**Tenacibaculum maritimum SP9.1 soluble extracellular products under iron limitation: protein content**

Tenacibaculum maritimum causes tenacibaculosis in marine fish, and the proteins it releases into its surroundings include tissue-degrading enzymes thought to drive virulence. The serotype O4 strain SP9.1 was grown on cellophane over agar with the iron chelator EDDA. After the cells were removed and the outer membrane vesicles were pelleted by ultracentrifugation, the remaining supernatant was filtered and precipitated as the soluble extracellular fraction.

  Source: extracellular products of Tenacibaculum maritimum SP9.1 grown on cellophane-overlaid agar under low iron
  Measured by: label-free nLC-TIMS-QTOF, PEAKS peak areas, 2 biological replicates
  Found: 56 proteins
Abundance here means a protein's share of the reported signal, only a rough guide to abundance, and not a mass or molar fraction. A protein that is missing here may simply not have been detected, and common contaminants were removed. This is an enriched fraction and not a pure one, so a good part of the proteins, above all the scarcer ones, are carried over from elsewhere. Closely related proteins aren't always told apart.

| rank | gene or accession | protein | amount (%) | seen in |
| --- | --- | --- | --- | --- |
| 1 | A0A5S9RVE7 | Probable lipoprotein | 28 | 2/2 |
| 2 | A0A5S9UT56 | Probable lipoprotein | 12 | 2/2 |
| 3 | A0A5S9VV43 | Probable lipoprotein | 8.4 | 2/2 |
| 4 | A0A5S9RL24 | Heme binding lipoprotein HmuY-family | 7.4 | 2/2 |
| 5 | A0A5S9U114 | Probable lipoprotein. Putative iron-regulated protein | 6.8 | 2/2 |
| 6 | A0A5S9V4P1 | Por_Secre_tail domain-containing protein | 6.4 | 2/2 |
| 7 | A0A5S9S4A4 | Adhesin SprB | 6.3 | 2/2 |
| 8 | A0A5S9RG48 | Uncharacterized protein | 2.6 | 2/2 |
| 9 | A0A5S9VSM1 | Probable lipoprotein | 1.8 | 2/2 |
| 10 | A0A5S9RF93 | Heme binding lipoprotein HmuY-family | 1.8 | 2/2 |
| 11 | A0A5S9RIQ9 | Putative acyl-CoA dehydrogenase | 1.7 | 2/2 |
| 12 | A0A5S9U4N8 | Endonuclease containing a C-terminal secretion signal | 1.6 | 2/2 |
| 13 | A0A5S9T8Z7 | Malate dehydrogenase | 1.6 | 2/2 |
| 14 | A0A5S9U9Y8 | Outer membrane protein OmpA family P60 | 1.5 | 2/2 |
| 15 | A0A5S9SBU8 | Probable lipoprotein | 1.2 | 2/2 |
| 16 | A0A5S9TSC3 | Glutamate dehydrogenase | 1.1 | 2/2 |
| 17 | A0A5S9S8H7 | Probable lipoprotein | 0.97 | 2/2 |
| 18 | A0A5S9UV08 | Uncharacterized protein | 0.63 | 2/2 |
| 19 | A0A5S9T299 | Uncharacterized protein | 0.57 | 2/2 |
| 20 | A0A5S9TDZ3 | Outer membrane protein (OmpH-like) | 0.57 | 2/2 |
| 21 | A0A5S9RG58 | Probable M14 family carboxypeptidase containing a C-terminal secretion signal | 0.56 | 2/2 |
| 22 | A0A5S9RKK0 | Dihydrolipoyl dehydrogenase | 0.54 | 2/2 |
| 23 | A0A5S9URL6 | TonB-dependent outer membrane receptor. Probable siderophore-iron transporter | 0.54 | 2/2 |
| 24 | A0A5S9THM7 | Tenacilysin | 0.46 | 2/2 |
| 25 | A0A5S9RTV3 | Uncharacterized protein | 0.42 | 2/2 |
| 26 | A0A5S9VF56 | SusC/RagA family TonB-dependent receptor | 0.39 | 2/2 |
| 27 | A0A5S9SJH3 | Uncharacterized protein | 0.38 | 2/2 |
| 28 | A0A5S9SWD8 | Probable lipoprotein | 0.36 | 2/2 |
| 29 | A0A5S9RCB5 | Uncharacterized protein | 0.32 | 2/2 |
| 30 | A0A5S9SZQ7 | Uncharacterized protein | 0.32 | 2/2 |
| 31 | A0A5S9RL88 | Lectin/glycoside hydrolase containing a C-terminal secretion signal | 0.31 | 2/2 |
| 32 | A0A5S9TP47 | Probable M42 family peptidase | 0.28 | 2/2 |
| 33 | A0A5S9UYS3 | Uncharacterized protein | 0.27 | 2/2 |
| 34 | A0A5S9RM35 | Probable lipoprotein | 0.24 | 2/2 |
| 35 | A0A5S9TTP7 | Probable lipoprotein | 0.15 | 2/2 |
| 36 | A0A5S9SQ86 | Uncharacterized protein | 0.15 | 2/2 |
| 37 | A0A5S9SEL6 | Flagellar motor/Chemotaxis (MotB)-related lipoprotein | 0.14 | 2/2 |
| 38 | A0A5S9SAF8 | Gliding motility lipoprotein GldJ | 0.13 | 2/2 |
| 39 | A0A5S9SHI5 | Gliding motility lipoprotein GldK | 0.12 | 2/2 |
| 40 | A0A5S9URM5 | TonB-dependent outer membrane receptor | 0.11 | 2/2 |
| 41 | A0A5S9RRZ0 | Por secretion system protein porV | 0.11 | 2/2 |
| 42 | A0A5S9UQR2 | Secreted subtilase family protein peptidase S8 | 0.11 | 2/2 |
| 43 | A0A5S9VVW7 | SusC/RagA family TonB-dependent receptor | 0.079 | 2/2 |
| 44 | A0A5S9T7Q9 | OMP_b-brl domain-containing protein | 0.077 | 2/2 |
| 45 | A0A5S9W5D1 | T9SS protein SprF | 0.07 | 2/2 |
| 46 | A0A5S9SV64 | Probable lipoprotein | 0.062 | 2/2 |
| 47 | A0A5S9TX10 | Probable lipoprotein | 0.062 | 2/2 |
| 48 | A0A5S9VGZ0 | SusD/RagB family lipoprotein | 0.052 | 2/2 |
| 49 | A0A5S9WH67 | Uncharacterized protein | 0.05 | 2/2 |
| 50 | A0A5S9UDI6 | Uncharacterized protein | 0.043 | 2/2 |
| 51 | A0A5S9SMJ7 | Gliding motility protein GldN | 0.031 | 1/2 |
| 52 | A0A5S9USH2 | TonB-dependent outer membrane receptor | 0.025 | 2/2 |
| 53 | A0A5S9TBY8 | TonB-dependent outer membrane receptor | 0.011 | 2/2 |
| 54 | A0A5S9RB41 | Glycoside hydrolase family GHnc containing a C-terminal secretion signal | 0.00019 | 2/2 |
| 55 | A0A5S9TF02 | Uncharacterized protein | 0.00012 | 2/2 |
| 56 | A0A5S9UEE8 | Uncharacterized protein | 0.0000068 | 2/2 |

Probable lipoproteins, the HmuY-family heme-binding lipoproteins and a putative iron-regulated lipoprotein rank highest, in keeping with the iron-limited culture. TonB-dependent receptors and the gliding and type IX secretion proteins GldJ, GldK, GldN and SprF sit far lower, as expected once vesicles are removed. Cytoplasmic enzymes such as acyl-CoA dehydrogenase, malate dehydrogenase and glutamate dehydrogenase are relatively prominent and probably reflect some cell lysis.